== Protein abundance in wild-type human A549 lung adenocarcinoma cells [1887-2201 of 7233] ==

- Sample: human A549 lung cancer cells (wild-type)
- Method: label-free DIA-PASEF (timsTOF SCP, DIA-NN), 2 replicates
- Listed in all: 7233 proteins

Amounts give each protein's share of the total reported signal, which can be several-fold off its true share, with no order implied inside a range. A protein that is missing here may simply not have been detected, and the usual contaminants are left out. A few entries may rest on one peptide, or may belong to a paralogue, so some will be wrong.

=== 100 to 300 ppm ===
gene,accession,protein name
ALDH3B1,P43353,Aldehyde dehydrogenase family 3 member B1
ALG5,Q9Y673,Dolichyl-phosphate beta-glucosyltransferase
AQR,O60306,RNA helicase aquarius
BACC1,Q8IXM2,BPTF-associated chromatin complex component 1
CCS,O14618,Copper chaperone for superoxide dismutase
CDK5RAP3,Q96JB5,CDK5 regulatory subunit-associated protein 3
CEP192,Q8TEP8,Centrosomal protein of 192 kDa
CHMP6,Q96FZ7,Charged multivesicular body protein 6
CHP1,Q99653,Calcineurin B homologous protein 1
CLNS1A,P54105,Methylosome subunit pICln
CMAS,Q8NFW8,N-acylneuraminate cytidylyltransferase
COLGALT1,Q8NBJ5,Procollagen galactosyltransferase 1
DNAJC9,Q8WXX5,DnaJ homolog subfamily C member 9
DRG2,P55039,Developmentally-regulated GTP-binding protein 2
EGLN1,Q9GZT9,Egl nine homolog 1
FAM162A,Q96A26,Protein FAM162A
GPR107,Q5VW38,Protein GPR107
GSK3B,P49841,Glycogen synthase kinase-3 beta
GTF3C3,Q9Y5Q9,General transcription factor 3C polypeptide 3
GTPBP4,Q9BZE4,GTP-binding protein 4
HKDC1,Q2TB90,Hexokinase HKDC1
HP1BP3,Q5SSJ5,Heterochromatin protein 1-binding protein 3
LIN7A,O14910,Protein lin-7 homolog A
MCCC2,Q9HCC0,"Methylcrotonoyl-CoA carboxylase beta chain, mitochondrial"
MRM3,Q9HC36,"rRNA methyltransferase 3, mitochondrial"
MRPL19,P49406,Large ribosomal subunit protein bL19m
MRPL21,Q7Z2W9,Large ribosomal subunit protein bL21m
MRPL23,Q16540,Large ribosomal subunit protein uL23m
MRPL53,Q96EL3,Large ribosomal subunit protein mL53
MRPS7,Q9Y2R9,Small ribosomal subunit protein uS7m
MTR,Q99707,Methionine synthase
NT5DC3,Q86UY8,5'-nucleotidase domain-containing protein 3
OGA,O60502,Protein O-GlcNAcase
OGFR,Q9NZT2,Opioid growth factor receptor
PAPOLA,P51003,Poly(A) polymerase alpha
PARVA,Q9NVD7,Alpha-parvin
PLOD3,O60568,Multifunctional procollagen lysine hydroxylase and glycosyltransferase LH3
PPM1B,O75688,Protein phosphatase 1B
PPP6C,O00743,Serine/threonine-protein phosphatase 6 catalytic subunit
PRPS1,P60891,Ribose-phosphate pyrophosphokinase 1
PRRC2B,Q5JSZ5,Protein PRRC2B
RPS6KA1,Q15418,Ribosomal protein S6 kinase alpha-1
SEC63,Q9UGP8,Translocation protein SEC63 homolog
SEPTIN8,Q92599,Septin-8
SMARCA5,O60264,SWI/SNF-related matrix-associated actin-dependent regulator of chromatin subfamily A member 5
SOAT1,P35610,Sterol O-acyltransferase 1
SORD,Q00796,Sorbitol dehydrogenase
SRRT,Q9BXP5,Serrate RNA effector molecule homolog
TATDN1,Q6P1N9,Deoxyribonuclease TATDN1
TBCD,Q9BTW9,Tubulin-specific chaperone D
TCERG1,O14776,Transcription elongation regulator 1
TCF20,Q9UGU0,Transcription factor 20
TM9SF1,O15321,Transmembrane 9 superfamily member 1
TOP2A,P11388,DNA topoisomerase 2-alpha
TRMT5,Q32P41,tRNA (guanine(37)-N(1))-methyltransferase
TTN,Q8WZ42,Titin
UBA6,A0AVT1,Ubiquitin-like modifier-activating enzyme 6
UCHL5,Q9Y5K5,Ubiquitin carboxyl-terminal hydrolase isozyme L5
VKORC1L1,Q8N0U8,Vitamin K epoxide reductase complex subunit 1-like protein 1
WBP2,Q969T9,WW domain-binding protein 2
ZMPSTE24,O75844,CAAX prenyl protease 1 homolog

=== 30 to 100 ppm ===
symbol,accession,protein
AARSD1,Q9BTE6,Alanyl-tRNA editing protein Aarsd1
ABCD3,P28288,ATP-binding cassette sub-family D member 3
ABHD11,Q8NFV4,sn-1-specific diacylglycerol lipase ABHD11
ACADS,P16219,"Short-chain specific acyl-CoA dehydrogenase, mitochondrial"
ACSF3,Q4G176,"Malonate--CoA ligase ACSF3, mitochondrial"
ACTN2,P35609,Alpha-actinin-2
ACTR1B,P42025,Beta-centractin
ADD2,P35612,Beta-adducin
ADPRS,Q9NX46,ADP-ribosylhydrolase ARH3
AGK,Q53H12,"Acylglycerol kinase, mitochondrial"
ALDH16A1,Q8IZ83,Aldehyde dehydrogenase family 16 member A1
ALDH4A1,P30038,"Delta-1-pyrroline-5-carboxylate dehydrogenase, mitochondrial"
ALG2,Q9H553,"Alpha-1,3/1,6-mannosyltransferase ALG2"
ANKRD16,Q6P6B7,Ankyrin repeat domain-containing protein 16
ANO6,Q4KMQ2,Anoctamin-6
ANTXR1,Q9H6X2,Anthrax toxin receptor 1
AP3B1,O00203,AP-3 complex subunit beta-1
AP3M2,P53677,AP-3 complex subunit mu-2
ARGLU1,Q9NWB6,Arginine and glutamate-rich protein 1
ARHGAP18,Q8N392,Rho GTPase-activating protein 18
ARHGAP20,Q9P2F6,Rho GTPase-activating protein 20
ARHGEF2,Q92974,Rho guanine nucleotide exchange factor 2
ARL2,P36404,ADP-ribosylation factor-like protein 2
ARL2BP,Q9Y2Y0,ADP-ribosylation factor-like protein 2-binding protein
ARL6IP5,O75915,PRA1 family protein 3
ASPM,Q8IZT6,Abnormal spindle-like microcephaly-associated protein
ATAD3A,Q9NVI7,ATPase family AAA domain-containing protein 3A
ATE1,O95260,Arginyl-tRNA--protein transferase 1
ATG3,Q9NT62,Ubiquitin-like-conjugating enzyme ATG3
ATP6V0D1,P61421,V-type proton ATPase subunit d 1
B3GAT3,O94766,Galactosylgalactosylxylosylprotein 3-beta-glucuronosyltransferase 3
BABAM1,Q9NWV8,BRISC and BRCA1-A complex member 1
BAG3,O95817,BAG family molecular chaperone regulator 3
BCLAF1,Q9NYF8,Bcl-2-associated transcription factor 1
BOLA1,Q9Y3E2,BolA-like protein 1
BOLA2,Q9H3K6,BolA-like protein 2
BZW2,Q9Y6E2,eIF5-mimic protein 1
CA12,O43570,Carbonic anhydrase 12
CAMLG,P49069,Guided entry of tail-anchored proteins factor CAMLG
CBR3,O75828,Carbonyl reductase [NADPH] 3
CCAR1,Q8IX12,Cell division cycle and apoptosis regulator protein 1
CCDC51,Q96ER9,Mitochondrial potassium channel
CD2AP,Q9Y5K6,CD2-associated protein
CD47,Q08722,Leukocyte surface antigen CD47
CDC42BPA,Q5VT25,Serine/threonine-protein kinase MRCK alpha
CDH3,P22223,Cadherin-3
CDIPT,O14735,CDP-diacylglycerol--inositol 3-phosphatidyltransferase
CDK1,P06493,Cyclin-dependent kinase 1
CDKN3,Q16667,Cyclin-dependent kinase inhibitor 3
CFAP20,Q9Y6A4,Cilia- and flagella-associated protein 20
CFL2,Q9Y281,Cofilin-2
CHMP2B,Q9UQN3,Charged multivesicular body protein 2b
CIAO1,O76071,Probable cytosolic iron-sulfur protein assembly protein CIAO1
CIRBP,Q14011,Cold-inducible RNA-binding protein
CKMT1A,P12532,"Creatine kinase U-type, mitochondrial"
CLPB,Q9H078,Mitochondrial disaggregase
CMPK1,P30085,UMP-CMP kinase
COPG2,Q9UBF2,Coatomer subunit gamma-2
COPS2,P61201,COP9 signalosome complex subunit 2
COPS7B,Q9H9Q2,COP9 signalosome complex subunit 7b
COPS8,Q99627,COP9 signalosome complex subunit 8
COQ5,Q5HYK3,"2-methoxy-6-polyprenyl-1,4-benzoquinol methylase, mitochondrial"
CPPED1,Q9BRF8,Serine/threonine-protein phosphatase CPPED1
CPT2,P23786,"Carnitine O-palmitoyltransferase 2, mitochondrial"
CSNK2A2,P19784,Casein kinase II subunit alpha'
CTNNB1,P35222,Catenin beta-1
CUL3,Q13618,Cullin-3
CUL4A,Q13619,Cullin-4A
CWC15,Q9P013,Spliceosome-associated protein CWC15 homolog
CYBA,P13498,Cytochrome b-245 light chain
CYP24A1,Q07973,"1,25-dihydroxyvitamin D(3) 24-hydroxylase, mitochondrial"
CYP51A1,Q16850,Lanosterol 14-alpha demethylase
DCUN1D1,Q96GG9,DCN1-like protein 1
DDX4,Q9NQI0,Probable ATP-dependent RNA helicase DDX4
DDX46,Q7L014,Probable ATP-dependent RNA helicase DDX46
DFFA,O00273,DNA fragmentation factor subunit alpha
DNAJB11,Q9UBS4,DnaJ homolog subfamily B member 11
DNAJC16,Q9Y2G8,DnaJ homolog subfamily C member 16
DUSP3,P51452,Dual specificity protein phosphatase 3
ECI2,O75521,Enoyl-CoA delta isomerase 2
EHD3,Q9NZN3,EH domain-containing protein 3
EIPR1,Q53HC9,EARP and GARP complex-interacting protein 1
EMC4,Q5J8M3,ER membrane protein complex subunit 4
EPN1,Q9Y6I3,Epsin-1
ERGIC2,Q96RQ1,Endoplasmic reticulum-Golgi intermediate compartment protein 2
ERH,P84090,Enhancer of rudimentary homolog
ERLEC1,Q96DZ1,Endoplasmic reticulum lectin 1
ERMP1,Q7Z2K6,Endoplasmic reticulum metallopeptidase 1
EVPL,Q92817,Envoplakin
EXOSC4,Q9NPD3,Exosome complex component RRP41
FBL,P22087,rRNA 2'-O-methyltransferase fibrillarin
FKBP15,Q5T1M5,FK506-binding protein 15
FMNL2,Q96PY5,Formin-like protein 2
GALNS,P34059,N-acetylgalactosamine-6-sulfatase
GEMIN5,Q8TEQ6,Gem-associated protein 5
GEN1,Q17RS7,Flap endonuclease GEN homolog 1
GGT1,P19440,Glutathione hydrolase 1 proenzyme
GNPAT,O15228,Dihydroxyacetone phosphate acyltransferase
GOLGA4,Q13439,Golgin subfamily A member 4
GPAT4,Q86UL3,Glycerol-3-phosphate acyltransferase 4
GPX8,Q8TED1,Probable glutathione peroxidase 8
GRAMD1A,Q96CP6,Protein Aster-A
GSK3A,P49840,Glycogen synthase kinase-3 alpha
GSTM3,P21266,Glutathione S-transferase Mu 3
HIBCH,Q6NVY1,"3-hydroxyisobutyryl-CoA hydrolase, mitochondrial"
HNRNPF,P52597,Heterogeneous nuclear ribonucleoprotein F
HSD17B11,Q8NBQ5,Estradiol 17-beta-dehydrogenase 11
HTATSF1,O43719,17S U2 SnRNP complex component HTATSF1
IGF2BP2,Q9Y6M1,Insulin-like growth factor 2 mRNA-binding protein 2
IPO9,Q96P70,Importin-9
IQGAP3,Q86VI3,Ras GTPase-activating-like protein IQGAP3
ISG15,P05161,Ubiquitin-like protein ISG15
ITGA6,P23229,Integrin alpha-6
ITGAM,P11215,Integrin alpha-M
IVD,P26440,"Isovaleryl-CoA dehydrogenase, mitochondrial"
KHDRBS1,Q07666,"KH domain-containing, RNA-binding, signal transduction-associated protein 1"
KMT5B,Q4FZB7,Histone-lysine N-methyltransferase KMT5B
L2HGDH,Q9H9P8,"L-2-hydroxyglutarate dehydrogenase, mitochondrial"
LMNB2,Q03252,Lamin-B2
LSM6,P62312,U6 snRNA-associated Sm-like protein LSm6
LSS,P48449,Lanosterol synthase
MAPK1,P28482,Mitogen-activated protein kinase 1
MCEE,Q96PE7,"Methylmalonyl-CoA epimerase, mitochondrial"
MCM4,P33991,DNA replication licensing factor MCM4
MDP1,Q86V88,Magnesium-dependent phosphatase 1
MEMO1,Q9Y316,Protein MEMO1
METTL1,Q9UBP6,tRNA (guanine-N(7)-)-methyltransferase
METTL3,Q86U44,N(6)-adenosine-methyltransferase catalytic subunit METTL3
METTL5,Q9NRN9,rRNA N(6)-adenosine-methyltransferase METTL5
MFF,Q9GZY8,Mitochondrial fission factor
MRI1,Q9BV20,Methylthioribose-1-phosphate isomerase
MRPL3,P09001,Large ribosomal subunit protein uL3m
MRPL30,Q8TCC3,Large ribosomal subunit protein uL30m
MRPL35,Q9NZE8,Large ribosomal subunit protein bL35m
MRPL45,Q9BRJ2,Large ribosomal subunit protein mL45
MRPL48,Q96GC5,Large ribosomal subunit protein mL48
MRPS12,O15235,Small ribosomal subunit protein uS12m
MRPS17,Q9Y2R5,Small ribosomal subunit protein uS17m
MRPS2,Q9Y399,Small ribosomal subunit protein uS2m
MRPS26,Q9BYN8,Small ribosomal subunit protein mS26
MRPS30,Q9NP92,Large ribosomal subunit protein mL65
MRPS35,P82673,Small ribosomal subunit protein mS35
MSH6,P52701,DNA mismatch repair protein Msh6
MYDGF,Q969H8,Myeloid-derived growth factor
MYO18A,Q92614,Unconventional myosin-XVIIIa
NAT14,Q8WUY8,Probable N-acetyltransferase 14
NAV1,Q8NEY1,Neuron navigator 1
NCBP1,Q09161,Nuclear cap-binding protein subunit 1
NDUFA6,P56556,NADH dehydrogenase [ubiquinone] 1 alpha subcomplex subunit 6
NDUFB4,O95168,NADH dehydrogenase [ubiquinone] 1 beta subcomplex subunit 4
NDUFB5,O43674,"NADH dehydrogenase [ubiquinone] 1 beta subcomplex subunit 5, mitochondrial"
NHERF2,Q15599,Na(+)/H(+) exchange regulatory cofactor NHE-RF2
NT5DC1,Q5TFE4,5'-nucleotidase domain-containing protein 1
NUCB2,P80303,Nucleobindin-2
NUDT21,O43809,Cleavage and polyadenylation specificity factor subunit 5
NUP98,P52948,Nuclear pore complex protein Nup98-Nup96
OPA1,O60313,"Dynamin-like GTPase OPA1, mitochondrial"
OXA1L,Q15070,Mitochondrial inner membrane protein OXA1L
PAK3,O75914,Serine/threonine-protein kinase PAK 3
PARD6G,Q9BYG4,Partitioning defective 6 homolog gamma
PDCL3,Q9H2J4,Phosducin-like protein 3
PDF,Q9HBH1,"Peptide deformylase, mitochondrial"
PDLIM5,Q96HC4,PDZ and LIM domain protein 5
PDPR,Q8NCN5,"Pyruvate dehydrogenase phosphatase regulatory subunit, mitochondrial"
PKN1,Q16512,Serine/threonine-protein kinase N1
PLAA,Q9Y263,Phospholipase A-2-activating protein
PLGRKT,Q9HBL7,Plasminogen receptor (KT)
PMVK,Q15126,Phosphomevalonate kinase
PNO1,Q9NRX1,RNA-binding protein PNO1
POLR2E,P19388,"DNA-directed RNA polymerases I, II, and III subunit RPABC1"
POLR2H,P52434,"DNA-directed RNA polymerases I, II, and III subunit RPABC3"
PPME1,Q9Y570,Protein phosphatase methylesterase 1
PRDM2,Q13029,PR domain zinc finger protein 2
PRDM6,Q9NQX0,Putative histone-lysine N-methyltransferase PRDM6
PRKAR1A,P10644,cAMP-dependent protein kinase type I-alpha regulatory subunit
PRPF40A,O75400,Pre-mRNA-processing factor 40 homolog A
PTPMT1,Q8WUK0,Phosphatidylglycerophosphatase and protein-tyrosine phosphatase 1
RAB11FIP1,Q6WKZ4,Rab11 family-interacting protein 1
RAB32,Q13637,Ras-related protein Rab-32
RAB3GAP1,Q15042,Rab3 GTPase-activating protein catalytic subunit
RAB4A,P20338,Ras-related protein Rab-4A
RAB6B,Q9NRW1,Ras-related protein Rab-6B
RAB8B,Q92930,Ras-related protein Rab-8B
RADIL,Q96JH8,Ras-associating and dilute domain-containing protein
RALA,P11233,Ras-related protein Ral-A
RCN2,Q14257,Reticulocalbin-2
RETREG3,Q86VR2,Reticulophagy regulator 3
RFK,Q969G6,Riboflavin kinase
RHOT1,Q8IXI2,Mitochondrial Rho GTPase 1
RIC8A,Q9NPQ8,Chaperone Ric-8A
RPA1,P27694,Replication protein A 70 kDa DNA-binding subunit
RPS6KA2,Q15349,Ribosomal protein S6 kinase alpha-2
RPS6KA3,P51812,Ribosomal protein S6 kinase alpha-3
SACM1L,Q9NTJ5,Phosphatidylinositol-3-phosphatase SAC1
SBDS,Q9Y3A5,Ribosome maturation protein SBDS
SCFD1,Q8WVM8,Sec1 family domain-containing protein 1
SCLY,Q96I15,Selenocysteine lyase
SDF4,Q9BRK5,45 kDa calcium-binding protein
SDSL,Q96GA7,Serine dehydratase-like
SEC13,P55735,Protein SEC13 homolog
SEC23IP,Q9Y6Y8,SEC23-interacting protein
SEC31A,O94979,Protein transport protein Sec31A
SEH1L,Q96EE3,Nucleoporin SEH1
SF3A1,Q15459,Splicing factor 3A subunit 1
SF3B4,Q15427,Splicing factor 3B subunit 4
SLC1A4,P43007,Neutral amino acid transporter A
SLC38A1,Q9H2H9,Sodium-coupled neutral amino acid symporter 1
SNX27,Q96L92,Sorting nexin-27
SNX3,O60493,Sorting nexin-3
SNX9,Q9Y5X1,Sorting nexin-9
SPATA2L,Q8IUW3,Spermatogenesis-associated protein 2-like protein
SPNS1,Q9H2V7,Protein spinster homolog 1
SRA1,Q9HD15,Steroid receptor RNA activator 1
STAMBP,O95630,STAM-binding protein
STK24,Q9Y6E0,Serine/threonine-protein kinase 24
STUB1,Q9UNE7,E3 ubiquitin-protein ligase CHIP
SUPT16H,Q9Y5B9,FACT complex subunit SPT16
SUPT5H,O00267,Transcription elongation factor SPT5
SYAP1,Q96A49,Synapse-associated protein 1
THUMPD3,Q9BV44,tRNA (guanine(6)-N(2))-methyltransferase THUMP3
TIE1,P35590,Tyrosine-protein kinase receptor Tie-1
TIMM13,Q9Y5L4,Mitochondrial import inner membrane translocase subunit Tim13
TKFC,Q3LXA3,Triokinase/FMN cyclase
TM9SF4,Q92544,Transmembrane 9 superfamily member 4
TMA7,Q9Y2S6,Translation machinery-associated protein 7
TMED5,Q9Y3A6,Transmembrane emp24 domain-containing protein 5
TMTC3,Q6ZXV5,Protein O-mannosyl-transferase TMTC3
TMUB1,Q9BVT8,Transmembrane and ubiquitin-like domain-containing protein 1
TOR1AIP2,Q8NFQ8,Torsin-1A-interacting protein 2
TOR1B,O14657,Torsin-1B
TPP1,O14773,Tripeptidyl-peptidase 1
TRAPPC3,O43617,Trafficking protein particle complex subunit 3
TRIR,Q9BQ61,Telomerase RNA component interacting RNase
TRMT6,Q9UJA5,tRNA (adenine(58)-N(1))-methyltransferase non-catalytic subunit TRM6
TSR1,Q2NL82,Pre-rRNA-processing protein TSR1 homolog
TTC1,Q99614,Tetratricopeptide repeat protein 1
TUT1,Q9H6E5,Speckle targeted PIP5K1A-regulated poly(A) polymerase
TYK2,P29597,Non-receptor tyrosine-protein kinase TYK2
UBA3,Q8TBC4,NEDD8-activating enzyme E1 catalytic subunit
UBA5,Q9GZZ9,Ubiquitin-like modifier-activating enzyme 5
UBE2H,P62256,Ubiquitin-conjugating enzyme E2 H
UBR4,Q5T4S7,E3 ubiquitin-protein ligase UBR4
UBXN4,Q92575,UBX domain-containing protein 4
UCK2,Q9BZX2,Uridine-cytidine kinase 2
UFL1,O94874,E3 UFM1-protein ligase 1
UPF1,Q92900,Regulator of nonsense transcripts 1
UROD,P06132,Uroporphyrinogen decarboxylase
VPS4A,Q9UN37,Vacuolar protein sorting-associated protein 4A
VTI1B,Q9UEU0,Vesicle transport through interaction with t-SNAREs homolog 1B
WDR12,Q9GZL7,Ribosome biogenesis protein WDR12
WFS1,O76024,Wolframin
YIPF6,Q96EC8,Protein YIPF6
ZFPL1,O95159,Zinc finger protein-like 1
ZNF420,Q8TAQ5,Zinc finger protein 420